**5578459, T-complex protein 1 subunit eta in Aedes aegypti**

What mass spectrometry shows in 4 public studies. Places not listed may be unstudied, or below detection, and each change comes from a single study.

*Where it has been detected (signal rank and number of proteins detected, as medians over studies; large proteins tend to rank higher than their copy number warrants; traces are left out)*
• testis (Aedes aegypti with Wolbachia pipientis) — no. 92 of 2400 (1 study)
• embryo (Aedes aegypti with Wolbachia pipientis) — no. 89 of 1000 (1 study)
• Aag-2 cells — no. 130 of 1400 (1 study)
• Aag-2 cells (Aedes aegypti with Chikungunya virus) — no. 130 of 1300 (1 study)
• midgut — no. 400 of 2900 (1 study)
• larva — no. 220 of 860 (1 study)
• adult female — no. 260 of 450 (1 study)